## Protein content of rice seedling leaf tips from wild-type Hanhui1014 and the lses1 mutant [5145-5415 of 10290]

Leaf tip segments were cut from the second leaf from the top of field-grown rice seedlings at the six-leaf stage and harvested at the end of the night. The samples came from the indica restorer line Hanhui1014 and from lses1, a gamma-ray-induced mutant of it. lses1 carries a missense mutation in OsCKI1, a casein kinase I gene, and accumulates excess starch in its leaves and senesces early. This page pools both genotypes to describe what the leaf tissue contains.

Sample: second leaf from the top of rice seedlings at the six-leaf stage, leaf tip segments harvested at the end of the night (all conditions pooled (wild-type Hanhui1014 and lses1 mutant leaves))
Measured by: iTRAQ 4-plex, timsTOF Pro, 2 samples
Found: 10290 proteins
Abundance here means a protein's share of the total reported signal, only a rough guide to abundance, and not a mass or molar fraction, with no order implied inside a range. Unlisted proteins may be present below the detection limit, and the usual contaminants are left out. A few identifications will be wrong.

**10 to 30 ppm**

| id | description |
| --- | --- |
| A0A0E0FHH4 | Eukaryotic translation initiation factor 3 subunit I |
| A0A0E0FHH5 | Eukaryotic translation initiation factor 3 subunit I |
| A0A0E0FJU3 | Peroxiredoxin-2F, mitochondrial |
| A0A0E0FKU6 | Proteasome subunit beta |
| A0A0E0FQN8 | Uncharacterized protein |
| A0A0E0FRK5 | AB hydrolase-1 domain-containing protein |
| A0A0E0FSW9 | glutamate carboxypeptidase II |
| A0A0E0FSX2 | glutamate carboxypeptidase II |
| A0A0E0FSX3 | glutamate carboxypeptidase II |
| A0A0E0FTL0 | Formamidase |
| A0A0E0FUA6 | Phytocyanin domain-containing protein |
| A0A0E0FVC5 | Ureidoglycolate hydrolase |
| A0A0E0FW39 | Uricase |
| A0A0E0FW40 | Uricase |
| A0A0E0G047 | WW domain-containing oxidoreductase |
| A0A0E0G0T1 | AMP-activated protein kinase glycogen-binding domain-containing protein |
| A0A0E0G2Z5 | Secondary thiamine-phosphate synthase enzyme |
| A0A0E0G517 | Peptidase S9 prolyl oligopeptidase catalytic domain-containing protein |
| A0A0E0G6X8 | Receptor kinase-like protein Xa21 |
| A0A0E0G9S6 | Tudor domain-containing protein |
| A0A0E0G9S7 | Tudor domain-containing protein |
| A0A0E0G9W5 | Lysine--tRNA ligase |
| A0A0E0GC81 | Uncharacterized protein |
| A0A0E0GEL1 | glucan endo-1,3-beta-D-glucosidase |
| A0A0E0GF26 | Aquaporin |
| A0A0E0GM45 | Ribosomal protein L19 |
| A0A0E0GMJ6 | Mitochondrial fission 1 protein |
| A0A0E0GSZ6 | TOG domain-containing protein |
| A0A0E0GUL0 | Glutathione S-transferase |
| A0A0E0GV17 | Uncharacterized protein |
| A0A0E0GVT0 | Ras-related protein Rab11C |
| A0A0E0GWT1 | Thioredoxin domain-containing protein |
| A0A0E0GWZ9 | Eukaryotic translation initiation factor 3 subunit M |
| A0A0E0H468 | acyl-CoA hydrolase |
| A0A0E0H469 | acyl-CoA hydrolase |
| A0A0E0H751 | C3H1-type domain-containing protein |
| A0A0E0H7G3 | Dihydroorotate dehydrogenase (quinone) mitochondrial |
| A0A0E0H834 | Photosystem II 22 kDa protein |
| A0A0E0H8S5 | Uncharacterized protein |
| A0A0E0H953 | RNA-binding protein 8A |
| A0A0E0H9B2 | PROP1-like PPR domain-containing protein |
| A0A0E0H9B3 | PROP1-like PPR domain-containing protein |
| A0A0E0H9G3 | Pyridoxal phosphate homeostasis protein |
| A0A0E0HDX0 | NmrA-like domain-containing protein |
| A0A0E0HE72 | PsbP C-terminal domain-containing protein |
| A0A0E0HK13 | Ozone-responsive stress related protein |
| A0A0E0HLM2 | tricin synthase |
| A0A0E0HQ34 | Uncharacterized protein |
| A0A0E0HRV8 | 3'(2'),5'-bisphosphate nucleotidase |
| A0A0E0HTF8 | Alpha-L-arabinofuranosidase B arabinose-binding domain-containing protein |
| A0A0E0HTX9 | Secondary thiamine-phosphate synthase enzyme |
| A0A0E0HUB2 | Transmembrane 9 superfamily member |
| A0A0E0HVR5 | 1,4-alpha-glucan branching enzyme |
| A0A0E0HVR6 | 1,4-alpha-glucan branching enzyme |
| A0A0E0HVR7 | 1,4-alpha-glucan branching enzyme |
| A0A0E0HVR8 | 1,4-alpha-glucan branching enzyme |
| A0A0E0HVR9 | 1,4-alpha-glucan branching enzyme |
| A0A0E0HVS0 | 1,4-alpha-glucan branching enzyme |
| A0A0E0HWE7 | NADP-dependent oxidoreductase domain-containing protein |
| A0A0E0HX50 | Ketoreductase domain-containing protein |
| A0A0E0HXK9 | BAH domain-containing protein |
| A0A0E0HZG0 | Glycosyltransferase |
| A0A0E0I0K4 | Pyruvate, phosphate dikinase regulatory protein, chloroplastic |
| A0A0E0I169 | C2 domain-containing protein |
| A0A0E0I240 | V-type proton ATPase subunit H |
| A0A0E0I491 | Armadillo-like repeats domain-containing protein |
| A0A0E0I4P3 | Xylulose kinase |
| A0A0E0I616 | AAA+ ATPase domain-containing protein |
| A0A0E0I687 | aralkylamine N-acetyltransferase |
| A0A0E0I6I0 | Non-lysosomal glucosylceramidase |
| A0A0E0I6I1 | Non-lysosomal glucosylceramidase |
| A0A0E0I900 | Glucose-6-phosphate 1-epimerase |
| A0A0E0IC13 | methylcrotonoyl-CoA carboxylase |
| A0A0E0ID83 | Carbonic anhydrase |
| A0A0E0IEZ0 | Ribosomal protein L22 |
| A0A0E0IEZ1 | 60S ribosomal protein L17 |
| A0A0E0IGK1 | PB1 domain-containing protein |
| A0A0E0IM34 | Ribulose-phosphate 3-epimerase |
| A0A0E0IMF7 | Glycosyltransferase |
| A0A0E0IMQ9 | Uncharacterized protein |
| A0A0E0IMR0 | Uncharacterized protein |
| A0A0E0IMR1 | Zinc finger CCCH domain-containing protein 19 |
| A0A0E0IN04 | C2 domain-containing protein |
| A0A0E0IT40 | Isovaleryl-CoA dehydrogenase, mitochondrial |
| A0A0E0IT41 | Isovaleryl-CoA dehydrogenase, mitochondrial |
| A0A0E0ITB2 | ribose-5-phosphate isomerase |
| A0A0E0ITM5 | Vesicle-fusing ATPase |
| A0A0E0IVD5 | glutathione transferase |
| A0A0E0J6D2 | Serine hydroxymethyltransferase |
| A0A0E0J6L8 | Long-chain-fatty-acid--CoA ligase |
| A0A0E0JBH4 | Heparanase-like protein |
| A0A0E0JBH5 | Heparanase-like protein 1 |
| A1YQH8 | Starch-branching enzyme I |
| A6N000 | Zac putative |
| ABCB25 | ABC transporter B family member 25 |
| B0103C08-B0602B01.3 | B0103C08-B0602B01.3 protein |
| B1052H09.108 | Eukaryotic translation initiation factor 3 subunit I |
| B7EDV8 | V-type proton ATPase subunit H |
| C4HL | Trans-cinnamate 4-monooxygenase |
| GSTU1 | Probable glutathione S-transferase GSTU1 |
| H0103C06.13 | Dihydroorotate dehydrogenase (quinone) mitochondrial |
| H1005F08.11 | H1005F08.11 protein |
| HATB | Probable histone acetyltransferase type B catalytic subunit |
| Hep12 | Heparanase |
| K0081B11.10 | Eukaryotic translation initiation factor 3 subunit I |
| LOC_Os03g12620 | Glucan endo-1 3-beta-glucosidase 7 putative expressed |
| LOC_Os10g42439 | DNAJ heat shock N-terminal domain-containing protein putative expressed |
| LOC_Os11g11060 | GHMP kinases putative ATP-binding protein expressed |
| LOC_Os12g04990 | AMP-binding enzyme family protein expressed |
| NBP35 | Cytosolic Fe-S cluster assembly factor NBP35 |
| ndhA | NAD(P)H-quinone oxidoreductase subunit 1, chloroplastic |
| NSF | Vesicle-fusing ATPase |
| OJ1349_D05.115 | Os08g0152400 protein |
| OJ1626B05.8 | Putative glycosyl hydrolase |
| Os01g0666600 | Os01g0666600 protein |
| Os01g0764900 | Os01g0764900 protein |
| Os01g0788700 | Os01g0788700 protein |
| Os02g0612800 | BRI1-KD interacting protein 135 |
| Os02g0623500 | Lysine--tRNA ligase |
| Os02g0718000 | Os02g0718000 protein |
| Os03g0227400 | Os03g0227400 protein |
| Os03g0337800 | Ribosomal protein L19 |
| Os03g0655700 | 3-isopropylmalate dehydrogenase |
| Os03g0679700 | Os03g0679700 protein |
| Os04g0103200 | Eukaryotic translation initiation factor 3 subunit M |
| Os04g0527800 | OSJNBa0038O10.22 protein |
| Os04g0558400 | Os04g0558400 protein |
| Os04g0665700 | Zinc finger CCCH domain-containing protein 31 |
| Os05g0121200 | Os05g0121200 protein |
| Os05g0125500 | Isovaleryl-CoA dehydrogenase, mitochondrial |
| Os05g0145600 | Os05g0145600 protein |
| Os05g0150000 | Pyridoxal phosphate homeostasis protein |
| Os05g0256000 | Eukaryotic translation initiation factor 3 subunit I |
| Os05g0401300 | Os05g0401300 protein |
| Os05g0470800 | Os05g0470800 protein |
| Os06g0114500 | Os06g0114500 protein |
| Os06g0326500 | Mitochondrial glycoprotein-like |
| Os06g0665900 | Thioredoxin O, mitochondrial |
| Os06g0726400 | Os06g0726400 protein |
| Os07g0186400 | Os07g0186400 protein |
| Os07g0549700 | Probable V-type proton ATPase subunit H |
| Os08g0111200 | Non-lysosomal glucosylceramidase |
| Os08g0113000 | Peroxidase |
| Os08g0241600 | Glucose-6-phosphate 1-epimerase |
| Os08g0530200 | Os08g0530200 protein |
| Os08g0534900 | Os08g0534900 protein |
| Os08g0547100 | Probable 6-phosphogluconolactonase 3, chloroplastic |
| Os09g0135400 | Os09g0135400 protein |
| Os09g0505700 | Os09g0505700 protein |
| Os09g0538800 | Os09g0538800 protein |
| Os10g0525400 | Glutathione S-transferase N-terminal domain containing protein expressed |
| Os11g0704600 | Glucan endo-1 3-beta-glucosidase (Ec 3.2.1.39) ((1-3)-beta-glucan endohydrolase) ((1-3)-beta-glucanase) (Beta-1 3-endoglucanase) |
| Os12g0409000 | Serine hydroxymethyltransferase |
| Os12g0548300 | Nucleoside diphosphate kinase |
| Os12g0578400 | Heparanase-like protein 2 putative expressed |
| OSIGBa0115K01-H0319F09.13 | OSIGBa0115K01-H0319F09.13 protein |
| OSIGBa0148I18.2 | Eukaryotic translation initiation factor 3 subunit M |
| OsI_00098 | Peptidyl-prolyl cis-trans isomerase |
| OsI_00589 | Peroxidase |
| OsI_01676 | Peroxidase |
| OsI_01794 | Uncharacterized protein |
| OsI_02847 | Uncharacterized protein |
| OsI_02897 | Glycosyltransferase |
| OsI_03186 | Uncharacterized protein |
| OsI_04031 | Phytocyanin domain-containing protein |
| OsI_04547 | Uricase |
| OsI_05582 | Uncharacterized protein |
| OsI_06155 | Uncharacterized protein |
| OsI_06810 | Uncharacterized protein |
| OsI_07465 | Acetyl-coenzyme A synthetase |
| OsI_08046 | Uncharacterized protein |
| OsI_08130 | Lysine--tRNA ligase |
| OsI_08708 | Uncharacterized protein |
| OsI_09051 | U2 snRNP auxiliary factor large subunit |
| OsI_09094 | Proteasome subunit beta |
| OsI_09504 | Uncharacterized protein |
| OsI_10603 | glucan endo-1,3-beta-D-glucosidase |
| OsI_11477 | Ribosomal protein L19 |
| OsI_11612 | Mitochondrial fission 1 protein |
| OsI_13924 | Uncharacterized protein |
| OsI_14124 | Ras-related protein Rab11C |
| OsI_14507 | Eukaryotic translation initiation factor 3 subunit M |
| OsI_16665 | NmrA-like domain-containing protein |
| OsI_16722 | Armadillo-like repeats domain-containing protein |
| OsI_16954 | acyl-CoA hydrolase |
| OsI_17051 | AAA+ ATPase domain-containing protein |
| OsI_17823 | C3H1-type domain-containing protein |
| OsI_17913 | Dihydroorotate dehydrogenase (quinone) mitochondrial |
| OsI_18245 | Thylakoid membrane protein TERC, chloroplastic |
| OsI_18397 | RNA-binding protein 8A |
| OsI_18438 | PROP1-like PPR domain-containing protein |
| OsI_18473 | Pyridoxal phosphate homeostasis protein |
| OsI_18483 | Histidine--tRNA ligase, cytoplasmic |
| OsI_19205 | Eukaryotic translation initiation factor 3 subunit I |
| OsI_19463 | Cytochrome P450 73A33 |
| OsI_19900 | PsbP C-terminal domain-containing protein |
| OsI_20456 | Transcription elongation factor spt6 |
| OsI_20653 | Vesicle-fusing ATPase |
| OsI_21374 | Uncharacterized protein |
| OsI_22777 | Uncharacterized protein |
| OsI_23693 | Uncharacterized protein |
| OsI_24520 | 1,4-alpha-glucan branching enzyme |
| OsI_25173 | Uncharacterized protein |
| OsI_27048 | Xylulose kinase |
| OsI_27483 | aralkylamine N-acetyltransferase |
| OsI_27578 | Peroxidase |
| OsI_27825 | Cytochrome P450 |
| OsI_28370 | Glucose-6-phosphate 1-epimerase |
| OsI_29286 | methylcrotonoyl-CoA carboxylase |
| OsI_29556 | Carbonic anhydrase |
| OsI_30009 | 60S ribosomal protein L17 |
| OsI_30032 | TOG domain-containing protein |
| OsI_30141 | Probable 6-phosphogluconolactonase 3, chloroplastic |
| OsI_30481 | PB1 domain-containing protein |
| OsI_30998 | histone acetyltransferase |
| OsI_31954 | Ribulose-phosphate 3-epimerase |
| OsI_32136 | Zinc finger CCCH domain-containing protein 19 |
| OsI_32201 | Uncharacterized protein |
| OsI_32402 | Uncharacterized protein |
| OsI_33576 | GH18 domain-containing protein |
| OsI_37085 | glucan endo-1,3-beta-D-glucosidase |
| OsI_37444 | Long-chain-fatty-acid--CoA ligase |
| OsI_38642 | Nucleoside diphosphate kinase |
| OsI_38868 | Calmodulin-binding domain-containing protein |
| OSJNBa0052F07.13 | Nodulin family protein putative expressed |
| OSJNBa0056L09.27 | Putative methylcrotonyl-CoA carboxylase beta chain mitochondrial |
| OSJNBa0065O17.11 | OSJNBa0065O17.11 protein |
| OSJNBa0067E01.3 | Putative thiamin biosynthesis protein |
| OSJNBa0075A22.29 | 3-isopropylmalate dehydrogenase |
| OSJNBa0094O15.2 | Eukaryotic translation initiation factor 3 subunit M |
| OSJNBb0081B07.10 | Os03g0823700 protein |
| OsJ_00560 | Peroxidase |
| OsJ_01653 | Uncharacterized protein |
| OsJ_02596 | Uncharacterized protein |
| OsJ_06316 | Uncharacterized protein |
| OsJ_07579 | Lysine--tRNA ligase |
| OsJ_10001 | Glucan endo-1,3-beta-glucosidase 7 |
| OsJ_15539 | Armadillo-like repeats domain-containing protein |
| OsJ_18482 | PsbP C-terminal domain-containing protein |
| OsJ_19048 | Transcription elongation factor spt6 |
| OsJ_22305 | Lon N-terminal domain-containing protein |
| OsJ_22715 | 1,4-alpha-glucan branching enzyme |
| OsJ_25789 | Non-lysosomal glucosylceramidase |
| OsJ_26838 | Eukaryotic translation initiation factor 3 subunit I |
| OsJ_27636 | Carbonic anhydrase |
| OsJ_28465 | PB1 domain-containing protein |
| OsJ_29003 | histone acetyltransferase |
| OsJ_29932 | ribulose-phosphate 3-epimerase |
| OsJ_30030 | Glycosyltransferase |
| OsJ_34582 | Glutathione synthetase |
| OsJ_34796 | U2 snRNP auxiliary factor large subunit |
| OsJ_34867 | glucan endo-1,3-beta-D-glucosidase |
| OsJ_36416 | Nucleoside diphosphate kinase |
| OsJ_36644 | Heparanase-like protein 1 |
| OsPBA1 | Proteasome subunit beta |
| OZS | Ozone-responsive stress related protein |
| P0410E01.34-1 | Os01g0613900 protein |
| P0417G12.12 | Uncharacterized protein |
| P0423B08.43-1 | Uricase |
| P0461F06.19 | Putative dioscorin class A |
| P0498F03.1 | Glycosyltransferase |
| P0543C11.17-1 | Os02g0305700 protein |
| PDRP1 | Probable pyruvate, phosphate dikinase regulatory protein, chloroplastic |
| PIP1-3 | Aquaporin PIP 1-3 |
| prx117 | Peroxidase |
| PSBS2 | Photosystem II 22 kDa protein 2, chloroplastic |
| PYRD | Dihydroorotate dehydrogenase (quinone), mitochondrial |
| SBE1 | Starch branching enzyme 1 |
| SNAT2 | Serotonin N-acetyltransferase 2, chloroplastic |
| TBP2 | 26S proteasome regulatory subunit 4 homolog |
| U2AF65B | Splicing factor U2af large subunit B |